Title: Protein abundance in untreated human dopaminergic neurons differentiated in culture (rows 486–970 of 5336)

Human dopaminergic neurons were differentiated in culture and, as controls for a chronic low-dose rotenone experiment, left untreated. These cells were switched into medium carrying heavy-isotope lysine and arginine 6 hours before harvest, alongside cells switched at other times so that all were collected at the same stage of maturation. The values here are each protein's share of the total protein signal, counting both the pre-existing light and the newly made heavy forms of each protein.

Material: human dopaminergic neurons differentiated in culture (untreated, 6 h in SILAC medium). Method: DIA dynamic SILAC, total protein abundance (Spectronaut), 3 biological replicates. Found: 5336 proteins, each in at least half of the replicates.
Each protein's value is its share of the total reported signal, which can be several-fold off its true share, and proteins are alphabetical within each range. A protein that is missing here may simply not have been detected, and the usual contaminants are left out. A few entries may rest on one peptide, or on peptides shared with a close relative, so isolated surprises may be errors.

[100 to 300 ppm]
• Actin-related protein 2/3 complex subunit 1A (A0A1W2PNV4)
• AARS1
• AASDHPPT
• ABAT
• ACADM
• ACAT1
• ACLY
• ACP2
• ACTBL2
• ACTL6A
• ACTN1
• ADD1
• ADD2
• AHSA1
• AK2
• AK3
• AKAP12
• AKR1A1
• ALDH2
• AMPH
• ANP32B
• ANP32E
• ANXA2
• AP1M1
• AP2A1
• AP2A2
• AP2M1
• AP2S1
• API5
• ARCN1
• ARF4
• ARGLU1
• ARL3
• ARL6IP5
• ARL8A
• ARPC1A
• ARPP19
• ASAH1
• ATIC
• ATOX1
• ATP2A2
• ATP2B1
• ATP5MF
• ATP5PB
• ATP5PF
• ATP6V0D1
• ATP6V1G1
• ATP6V1H
• BCAT1
• BCLAF1
• BIN1
• BOLA2
• BSG
• BTF3L4
• BUB3
• BZW1
• C1QBP
• CACYBP
• CADM4
• CALU
• CAPNS1
• CAPRIN1
• CARHSP1
• CBX3
• CD200
• CD47
• CDC37
• CDC42
• CDH2
• CELF1
• CEP170
• CFL2
• CHD4
• CIAPIN1
• CKAP4
• CLIC1
• CMAS
• CMPK1
• CNPY2
• COMMD3
• COPB1
• COPB2
• COPS2
• COPS4
• COPS6
• CORO1A
• COX17
• COX6B1
• COX6C
• COX7C
• CPSF6
• CPSF7
• CRABP2
• CRKL
• CSE1L
• CSNK2A1
• CSNK2B
• CSTB
• CTBP1
• CTNNA1
• CTNNA2
• CTNNB1
• CTTN
• CYB5B
• CYB5R3
• CYC1
• CYFIP1
• DARS1
• DBI
• DBNL
• DCLK1
• DCTN1
• DCTN3
• DDAH1
• DDB1
• DDOST
• DDT
• DDX3X
• DDX46
• DECR1
• DEK
• DHX15
• DIABLO
• DLAT
• DLST
• DNAJA1
• DNAJA2
• DNM1
• DNM1L
• DNM3
• DPP3
• DR1
• DYNC1LI2
• DYNLL1
• DYNLL2
• DYNLT1
• S-phase kinase-associated protein 1 (E5RI56)
• ECH1
• ECI1
• EDIL3
• EEF1A2
• EIF2S1
• EIF3B
• EIF3C
• EIF3J
• EIF4A2
• EIF4B
• EIF4E
• EIF4G2
• EIF4H
• EIF6
• ELAVL2
• ELAVL3
• ELOB
• ELOC
• EPB41
• EPB41L1
• ERP44
• ETFA
• ETFB
• FAM169A
• FAM98B
• FARSB
• FAU
• FKBP2
• FKBP4
• FLNA
• FYN
• G3BP2
• GAA
• GARS1
• GART
• GATD3
• GBA1
• GDAP1
• GET3
• GGH
• GLRX3
• GLUD1
• GMFB
• GNAI2
• GNAI3
• GNAQ
• GNAS
• GNPDA1
• GOT1
• GPC2
• GPHN
• GPRIN1
• GPS1
• GPX1
• GRB2
• GSPT1
• GSR
• GSTM2
• GSTM3
• GSTO1
• H1-10
• H1-3
• H1-5
• HACD3
• HADH
• HADHB
• HAGH
• HARS1
• HCFC1
• HDAC2
• HGS
• HMGB2
• HMGB3
• HMGCS1
• HP1BP3
• HRAS
• HSD17B10
• HSDL1
• HSP90AB4P
• HSPH1
• IARS1
• IGF2BP2
• IMPA1
• IPO5
• IPO7
• IPO9
• IST1
• ISYNA1
• KIF5B
• KRAS
• L1CAM
• LAMP1
• LIN7A
• LRPPRC
• LRRC47
• LRRC59
• LSAMP
• LSM2
• LSM3
• LSM6
• LSM7
• LSM8
• LYPLA1
• LYPLA2
• MAGOHB
• MAOB
• MAP4
• MAP4K4
• MAP6
• MAPK1
• MAPK3
• MEIS1
• MRTO4
• MSN
• MTMR6
• MYG1
• MYL12B/MYL12A
• MYO5A
• NAGK
• NAPA
• NAPB
• NARS1
• NAXE
• NCALD
• NCSTN
• NDUFA4
• NDUFB11
• NDUFS1
• NDUFS3
• NDUFV2
• NEDD8-MDP1
• NES
• NLN
• NNT
• NSF
• NSFL1C
• NTM
• NUDC
• NUDT5
• OGA
• OLA1
• OXCT1
• OXSR1
• PABPC4
• PABPN1
• PAICS
• PARP1
• PBDC1
• PCNP
• PDAP1
• PDHA1
• PDIA4
• PDXP
• PEA15
• PFDN5
• PFDN6
• PGM2L1
• PGRMC2
• PHGDH
• PHYHIPL
• PIN1
• PITPNA
• PLBD2
• PLXNA1
• PMPCB
• PPIL1
• PPM1G
• PPP1CA
• PPP1CB
• PPP1CC
• PPP1R7
• PPP2R2A
• PPP3R1
• PRCP
• PREP
• PRKDC
• PRKRA
• PRMT5
• PRPF8
• PRXL2A
• PSAT1
• PSIP1
• PSMB2
• PSMB5
• PSMB7
• PSMC4
• PSMC6
• PSMD1
• PSMD11
• PSMD12
• PSMD13
• PSMD14
• PSMD2
• PSMD3
• PSMD4
• PSMD6
• PSMD7
• PSME1
• PTBP2
• PTPA
• PUF60
• QDPR
• RAB13
• RAB18
• RAB3C
• RAB6B
• RALB
• RALY
• RAP1B
• RBBP9
• RBM14
• RBM39
• RBM8A
• RCC2
• RCN2
• REM2
• RHOA
• RNH1
• RNMT
• RNPS1
• RO60
• RPL13A
• RPL19
• RPL21
• RPL23A
• RPL24
• RPL26
• RPL27
• RPL28
• RPL29
• RPL3
• RPL30
• RPL35
• RPL38
• RPL5
• RPL6
• RPL7
• RPL7A
• RPL8
• RPN1
• RPRD1B
• RPS11
• RPS13
• RPS14
• RPS16
• RPS2
• RPS20
• RPS24
• RPS26
• RPS27L
• RPS28
• RPS6
• RPS9
• RTRAF
• SAE1
• SAFB
• SAP18
• SCARB2
• SCCPDH
• SCP2
• SEC22B
• SEC31A
• SEPHS1
• SEPTIN6
• SEPTIN9
• SF3A1
• SF3A3
• SF3B1
• SF3B2
• SF3B3
• SGTA
• SH3BGRL
• SH3GL1
• SHMT2
• SLC25A12
• SLC25A24
• SLC25A4
• SMARCC2
• SNAP25
• SNCA
• SND1
• SNRNP200
• SNRNP70
• SNRPA1
• SNRPD2
• SNRPF
• SNRPGP15/SNRPG
• SNU13
• SNX12
• SON
• SPECC1L
• SPTBN1
• SRM
• SRRT
• SRSF6
• SSRP1
• STOML2
• STRAP
• STX12
• STX1B
• SUCLA2
• SUCLG1
• SUGT1
• SUMO1
• SUPT16H
• SV2A
• SYP
• TAGLN2
• TARS1
• TCERG1
• TFG
• THYN1
• TIA1
• TIMM13
• TMED10
• TMED9
• TNPO1
• TOMM40
• TOMM70
• TP53BP1
• TPT1
• TRA2A
• TRIM2
• TXNDC17
• TXNRD1
• U2AF1
• U2SURP
• UBA2
• UBE2D2
• UBE2M
• UBE2V2
• UBQLN1
• UFM1
• UGGT1
• UGP2
• UQCRB
• UQCRC2
• UQCRFS1
• USO1
• USP14
• VAMP2
• VANGL2
• VAPA
• VBP1
• VMA21
• VPS29
• XPO1
• YARS1